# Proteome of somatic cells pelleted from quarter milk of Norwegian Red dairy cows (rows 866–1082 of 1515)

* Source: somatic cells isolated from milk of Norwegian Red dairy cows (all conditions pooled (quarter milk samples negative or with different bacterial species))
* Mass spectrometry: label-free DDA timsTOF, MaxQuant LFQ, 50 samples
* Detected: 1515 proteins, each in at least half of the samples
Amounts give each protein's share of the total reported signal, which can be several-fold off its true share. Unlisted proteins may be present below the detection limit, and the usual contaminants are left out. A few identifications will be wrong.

| gene name | protein name | abundance (ppm) | detected in |
| --- | --- | --- | --- |
| OAT | Ornithine aminotransferase, mitochondrial | 67 | 36/50 |
| ANP32A | Acidic leucine-rich nuclear phosphoprotein 32 family member A | 67 | 30/50 |
| CLTA | Clathrin light chain A | 67 | 35/50 |
| ALDH3A2 | Aldehyde dehydrogenase family 3 member A2 | 67 | 34/50 |
| IL17REL | Interleukin 17 receptor E like | 67 | 43/50 |
| RPL13A | Large ribosomal subunit protein uL13 | 66 | 36/50 |
| NDUFV3 | NADH:ubiquinone oxidoreductase subunit V3 | 66 | 41/50 |
| MOB1B | MOB kinase activator 1B | 66 | 33/50 |
| TCIRG1 | V-type proton ATPase subunit a | 65 | 27/50 |
| SPP1 | Osteopontin | 65 | 29/50 |
| RPS28 | Small ribosomal subunit protein eS28 | 64 | 37/50 |
| CD44 | CD44 antigen | 64 | 34/50 |
| CAB39 | Calcium-binding protein 39 | 63 | 38/50 |
| GMIP | GEM interacting protein | 63 | 37/50 |
| HSPA4 | Heat shock 70 kDa protein 4 | 63 | 41/50 |
| CIB1 | Calcium and integrin-binding protein 1 | 63 | 39/50 |
| FKBP4 | peptidylprolyl isomerase | 63 | 37/50 |
| UBE2L3 | Ubiquitin-conjugating enzyme E2 L3 | 63 | 34/50 |
| PBXIP1 | Pre-B-cell leukemia transcription factor-interacting protein 1 | 63 | 45/50 |
| SLC1A1 | Excitatory amino acid transporter 3 | 63 | 32/50 |
| LRCH4 | Leucine rich repeats and calponin homology domain containing 4 | 63 | 29/50 |
| HK1 | Hexokinase-1 | 62 | 39/50 |
| NPC2 | NPC intracellular cholesterol transporter 2 | 62 | 32/50 |
| SEC23B | Protein transport protein Sec23B | 62 | 35/50 |
| PSMD13 | 26S proteasome non-ATPase regulatory subunit 13 | 62 | 37/50 |
| SNRPD3 | Small nuclear ribonucleoprotein Sm D3 | 62 | 28/50 |
| DLAT | Dihydrolipoyllysine-residue acetyltransferase component of pyruvate dehydrogenase complex | 62 | 30/50 |
| EIF4A2 | Eukaryotic initiation factor 4A-II | 62 | 33/50 |
| LAMTOR2 | Ragulator complex protein LAMTOR2 | 61 | 29/50 |
| PSMD1 | 26S proteasome non-ATPase regulatory subunit 1 | 61 | 40/50 |
| SNX2 | Sorting nexin-2 | 61 | 46/50 |
| RPS21 | Small ribosomal subunit protein eS21 | 61 | 31/50 |
| PSIP1 | PC4 and SFRS1-interacting protein | 61 | 33/50 |
| CHMP2A | Charged multivesicular body protein 2a | 61 | 34/50 |
| CD48 | CD48 molecule | 61 | 31/50 |
| SERPINB6 | Serpin B6 | 61 | 35/50 |
| PPP3CA | Protein phosphatase 3 catalytic subunit alpha | 61 | 35/50 |
| TMED4 | Transmembrane p24 trafficking protein 4 | 61 | 36/50 |
| FAM62A | Family with sequence similarity 62 (C2 domain containing), member A | 60 | 39/50 |
| HTRA1 | Serine protease HTRA1 | 60 | 41/50 |
| KHSRP | KH-type splicing regulatory protein | 60 | 39/50 |
| PSMA5 | Proteasome subunit alpha type-5 | 60 | 35/50 |
| GRK2 | Beta-adrenergic receptor kinase 1 | 60 | 35/50 |
| CKAP4 | Cytoskeleton associated protein 4 | 60 | 41/50 |
| SLC6A2 | Transporter | 60 | 36/50 |
| PFAS | phosphoribosylformylglycinamidine synthase | 59 | 40/50 |
| PSMC6 | 26S proteasome regulatory subunit 10B | 59 | 36/50 |
| INPP5D | phosphatidylinositol-3,4,5-trisphosphate 5-phosphatase | 59 | 37/50 |
| PPM1A | Protein phosphatase 1A | 59 | 36/50 |
| NBEAL2 | Neurobeachin like 2 | 59 | 36/50 |
| SAFB | Scaffold attachment factor B | 59 | 32/50 |
| RUVBL1 | RuvB-like helicase | 59 | 41/50 |
| CAT | Catalase | 58 | 37/50 |
| ARRB1 | Beta-arrestin-1 | 58 | 27/50 |
| TRIM25 | TRIM25 protein | 58 | 41/50 |
| RAB33B | RAB33B protein | 58 | 32/50 |
| ARHGAP1 | Rho GTPase activating protein 1 | 58 | 36/50 |
| POR | NADPH--cytochrome P450 reductase | 57 | 37/50 |
| STT3A | Dolichyl-diphosphooligosaccharide--protein glycosyltransferase subunit STT3A | 57 | 38/50 |
| CSK | Tyrosine-protein kinase CSK | 57 | 36/50 |
| CFDP2 | Endonuclease/exonuclease/phosphatase domain-containing protein | 57 | 36/50 |
| HMOX2 | heme oxygenase (biliverdin-producing) | 56 | 36/50 |
| USP5 | Ubiquitin carboxyl-terminal hydrolase | 56 | 39/50 |
| AACS | Acetoacetyl-CoA synthetase | 56 | 39/50 |
| RAP2B | Ras-related protein Rap-2 | 56 | 31/50 |
| RPL5 | Large ribosomal subunit protein uL18 | 56 | 40/50 |
| MOGS | Mannosyl-oligosaccharide glucosidase | 56 | 39/50 |
| CPNE2 | Copine II | 55 | 26/50 |
| ATL3 | ATL3 protein | 55 | 30/50 |
| GMPPB | Mannose-1-phosphate guanylyltransferase catalytic subunit beta | 55 | 39/50 |
| GALE | UDP-glucose 4-epimerase | 55 | 35/50 |
| EIF3A | Eukaryotic translation initiation factor 3 subunit A | 55 | 40/50 |
| IST1 | IST1 homolog | 55 | 35/50 |
| A0AAA9TTF6 | Ig-like domain-containing protein | 55 | 34/50 |
| ADD1 | Adducin 1 | 55 | 38/50 |
| ADGRE5 | Adhesion G protein-coupled receptor E5 | 55 | 31/50 |
| SLK | non-specific serine/threonine protein kinase | 55 | 45/50 |
| EIF3C | Eukaryotic translation initiation factor 3 subunit C | 55 | 40/50 |
| PSMA4 | Proteasome subunit alpha type-4 | 55 | 29/50 |
| TPD52 | Tumor protein D52 | 55 | 35/50 |
| DLD | Dihydrolipoyl dehydrogenase, mitochondrial | 55 | 39/50 |
| PDCD6 | PDCD6 protein | 55 | 37/50 |
| AGR2 | Anterior gradient 2, protein disulphide isomerase family member | 55 | 34/50 |
| ATP5MF | ATP synthase F(0) complex subunit f, mitochondrial | 54 | 28/50 |
| SEPTIN11 | Septin-11 | 54 | 41/50 |
| RPS25 | Small ribosomal subunit protein eS25 | 54 | 32/50 |
| OLR1 | Oxidized low-density lipoprotein receptor 1 | 54 | 27/50 |
| RTCB | RNA-splicing ligase RtcB homolog | 54 | 39/50 |
| ARHGAP25 | Rho GTPase activating protein 25 | 54 | 35/50 |
| RPL21 | Large ribosomal subunit protein eL21 | 54 | 29/50 |
| DNAJB2 | DnaJ heat shock protein family (Hsp40) member B2 | 54 | 35/50 |
| GYS1 | Glycogen [starch] synthase, muscle | 54 | 35/50 |
| VAPA | Vesicle-associated membrane protein-associated protein A | 53 | 32/50 |
| HADHA | enoyl-CoA hydratase | 53 | 38/50 |
| SUCLG1 | Succinate--CoA ligase [ADP/GDP-forming] subunit alpha, mitochondrial | 53 | 34/50 |
| AP1M1 | AP-1 complex subunit mu-1 | 53 | 36/50 |
| PSMC3 | Proteasome 26S ATPase subunit 3 | 53 | 39/50 |
| LOC100847574 | ATP binding cassette subfamily C member 4 | 53 | 28/50 |
| ANKRD13A | Ankyrin repeat domain 13A | 53 | 38/50 |
| EIF4A3 | Eukaryotic initiation factor 4A-III | 53 | 41/50 |
| CHMP4B | CHMP4B protein | 53 | 34/50 |
| PSME2 | Proteasome activator complex subunit 2 | 53 | 35/50 |
| OXSR1 | Serine/threonine-protein kinase OSR1 | 53 | 40/50 |
| CDH1 | Cadherin-1 | 52 | 36/50 |
| DOCK2 | Dedicator of cytokinesis 2 | 52 | 39/50 |
| RPS11 | Small ribosomal subunit protein uS17 | 52 | 35/50 |
| FAF2 | FAS-associated factor 2 | 52 | 36/50 |
| PTGR2 | Prostaglandin reductase 2 | 52 | 31/50 |
| TMEM63A | Transmembrane protein 63A | 52 | 35/50 |
| BASP1 | Brain acid soluble protein 1 | 52 | 34/50 |
| GARS1 | glycine--tRNA ligase | 52 | 43/50 |
| MTCH2 | Mitochondrial carrier homolog 2 | 51 | 29/50 |
| LOC113888430 | Multidrug resistance-associated protein 4-like | 51 | 41/50 |
| ADD3 | Adducin 3 | 51 | 36/50 |
| OLA1 | Obg-like ATPase 1 | 51 | 39/50 |
| APPL1 | Adaptor protein, phosphotyrosine interacting with PH domain and leucine zipper 1 | 51 | 34/50 |
| JUP | Junction plakoglobin | 51 | 45/50 |
| PSMD12 | 26S proteasome non-ATPase regulatory subunit 12 | 51 | 41/50 |
| LONP1 | Lon protease homolog, mitochondrial | 51 | 28/50 |
| MAPRE1 | Microtubule-associated protein RP/EB family member 1 | 51 | 31/50 |
| ACADM | Medium-chain specific acyl-CoA dehydrogenase, mitochondrial | 51 | 32/50 |
| DPM1 | Dolichol-phosphate mannosyltransferase subunit 1 | 51 | 30/50 |
| MARCKSL1 | MARCKS-related protein | 51 | 31/50 |
| PSEN1 | Presenilin-1 | 50 | 32/50 |
| A0AAA9T6Q4 | SEA domain-containing protein | 50 | 41/50 |
| TMED7 | TMED7 protein | 50 | 35/50 |
| E1BH06 | C4a anaphylatoxin | 50 | 43/50 |
| TMC4 | Transmembrane channel-like protein | 50 | 40/50 |
| RPL14 | Large ribosomal subunit protein eL14 | 50 | 27/50 |
| SWAP70 | Switch-associated protein 70 | 49 | 36/50 |
| TTLL12 | Tubulin tyrosine ligase like 12 | 49 | 37/50 |
| COL14A1 | Collagen type XIV alpha 1 chain | 48 | 43/50 |
| EIF5 | Eukaryotic translation initiation factor 5 | 48 | 39/50 |
| CSF2RB | Colony stimulating factor 2 receptor subunit beta | 48 | 39/50 |
| RCSD1 | CapZ-interacting protein | 48 | 36/50 |
| HADHB | Trifunctional enzyme subunit beta, mitochondrial | 48 | 30/50 |
| HIBADH | 3-hydroxyisobutyrate dehydrogenase, mitochondrial | 48 | 39/50 |
| PPP1R12A | Protein phosphatase 1 regulatory subunit | 48 | 35/50 |
| AK3 | GTP:AMP phosphotransferase AK3, mitochondrial | 48 | 33/50 |
| SKAP2 | Src kinase-associated phosphoprotein 2 | 48 | 26/50 |
| PROM1 | Prominin 1 | 47 | 35/50 |
| PRDX2 | Peroxiredoxin-2 | 47 | 30/50 |
| AIMP1 | Aminoacyl tRNA synthetase complex interacting multifunctional protein 1 | 47 | 35/50 |
| ATP2A3 | Calcium-transporting ATPase | 47 | 34/50 |
| TES | Testin | 47 | 34/50 |
| RAB11FIP5 | RAB11 family interacting protein 5 | 47 | 39/50 |
| VAV1 | Proto-oncogene vav | 47 | 31/50 |
| CAND1 | Cullin-associated NEDD8-dissociated protein 1 | 47 | 40/50 |
| SLC25A4 | ADP/ATP translocase 1 | 47 | 34/50 |
| NAP1L1 | Nucleosome assembly protein 1-like 1 | 46 | 34/50 |
| EIF3B | Eukaryotic translation initiation factor 3 subunit B | 46 | 36/50 |
| AP1G1 | AP-1 complex subunit gamma | 46 | 33/50 |
| HMGN5 | High mobility group nucleosome binding domain 5 | 46 | 26/50 |
| NARS | Asparagine--tRNA ligase, cytoplasmic | 46 | 36/50 |
| CYC1 | Cytochrome c1, heme protein, mitochondrial | 46 | 27/50 |
| ATP8B4 | Phospholipid-transporting ATPase | 46 | 36/50 |
| COMT | Catechol O-methyltransferase | 46 | 33/50 |
| RARS1 | Arginine--tRNA ligase, cytoplasmic | 45 | 36/50 |
| STX2 | Syntaxin 2 | 45 | 32/50 |
| PAICS | Phosphoribosylaminoimidazole carboxylase | 45 | 32/50 |
| ASNS | Asparagine synthetase [glutamine-hydrolyzing] | 45 | 34/50 |
| EIF2S1 | Eukaryotic translation initiation factor 2 subunit 1 | 45 | 36/50 |
| BPNT1 | 3'(2'),5'-bisphosphate nucleotidase 1 | 45 | 33/50 |
| UBL3 | Ubiquitin-like protein 3 | 45 | 32/50 |
| TMX1 | Thioredoxin-related transmembrane protein 1 | 45 | 29/50 |
| BSPRY | B30.2/SPRY domain-containing protein | 45 | 34/50 |
| STK4 | Serine/threonine-protein kinase 4 | 45 | 33/50 |
| EPS15 | EPS15 protein | 45 | 30/50 |
| RNPEP | RNPEP protein | 44 | 35/50 |
| PSMD5 | 26S proteasome non-ATPase regulatory subunit 5 | 44 | 36/50 |
| DHRS3 | Short-chain dehydrogenase/reductase 3 | 44 | 31/50 |
| GOLPH3L | Golgi phosphoprotein 3-like | 44 | 35/50 |
| RGS14 | Regulator of G protein signaling 14 | 44 | 29/50 |
| RBMX | RNA binding motif protein X-linked | 44 | 31/50 |
| PYCARD | Apoptosis-associated speck-like protein containing a CARD | 44 | 30/50 |
| A0AAA9TA76 | S100/CaBP-9k-type calcium binding subdomain domain-containing protein | 44 | 36/50 |
| SYT4 | SYT4 protein | 44 | 37/50 |
| OTUB1 | Ubiquitin thioesterase | 44 | 33/50 |
| CLINT1 | Clathrin interactor 1 | 44 | 34/50 |
| SDHB | Succinate dehydrogenase [ubiquinone] iron-sulfur subunit, mitochondrial | 43 | 33/50 |
| APEX1 | DNA repair nuclease/redox regulator APEX1 | 43 | 34/50 |
| PKN1 | Serine/threonine-protein kinase N1 | 43 | 40/50 |
| STX19 | Syntaxin-19 | 43 | 29/50 |
| PSMD14 | Proteasome 26S subunit, non-ATPase 14 | 43 | 28/50 |
| CORO1C | Coronin | 43 | 29/50 |
| SEC13 | Protein SEC13 homolog | 43 | 26/50 |
| RPS6KA3 | non-specific serine/threonine protein kinase | 43 | 33/50 |
| LANCL2 | Uncharacterized protein | 42 | 33/50 |
| U2AF1 | Splicing factor U2AF 35 kDa subunit | 42 | 31/50 |
| ARAP1 | ArfGAP with RhoGAP domain, ankyrin repeat and PH domain 1 | 42 | 34/50 |
| ACAA1 | Acetyl-CoA acyltransferase 1 | 42 | 34/50 |
| CBL | E3 ubiquitin-protein ligase CBL | 42 | 27/50 |
| KARS1 | Lysine--tRNA ligase | 42 | 34/50 |
| RAB24 | RAB24, member RAS onco family | 42 | 32/50 |
| NLRX1 | NLRX1 protein | 42 | 33/50 |
| ALOX5 | Arachidonate 5-lipoxygenase | 42 | 29/50 |
| CCAR2 | Cell cycle and apoptosis regulator 2 | 42 | 33/50 |
| OSBPL9 | Oxysterol-binding protein | 42 | 40/50 |
| DYNC1I2 | Cytoplasmic dynein 1 intermediate chain 2 | 42 | 37/50 |
| BAX | Apoptosis regulator BAX | 42 | 31/50 |
| PLEK | Pleckstrin | 41 | 26/50 |
| TOP2B | DNA topoisomerase 2 | 41 | 35/50 |
| HDLBP | K Homology domain-containing protein | 41 | 38/50 |
| CHID1 | Chitinase domain-containing protein 1 | 41 | 39/50 |
| COPG1 | Coatomer subunit gamma-1 | 40 | 36/50 |
| SRP72 | Signal recognition particle subunit SRP72 | 40 | 36/50 |
| NACA | Nascent polypeptide-associated complex subunit alpha | 40 | 29/50 |
| VAPB | Vesicle-associated membrane protein-associated protein B | 40 | 33/50 |
| TECR | Very-long-chain enoyl-CoA reductase | 40 | 33/50 |
| OXCT1 | Succinyl-CoA:3-ketoacid-coenzyme A transferase | 40 | 38/50 |
| FLJ36812 | Leucine-rich repeat-containing protein 57 | 40 | 32/50 |
| DERA | Deoxyribose-phosphate aldolase | 40 | 31/50 |
| RPL35A | Large ribosomal subunit protein eL33 | 40 | 31/50 |
| DHRSX | Dehydrogenase/reductase X-linked | 40 | 31/50 |
| CCDC88B | Coiled-coil domain containing 88B | 39 | 34/50 |
| MTHFD1 | C-1-tetrahydrofolate synthase, cytoplasmic | 39 | 40/50 |
| SIRT2 | NAD-dependent protein deacetylase sirtuin-2 | 39 | 33/50 |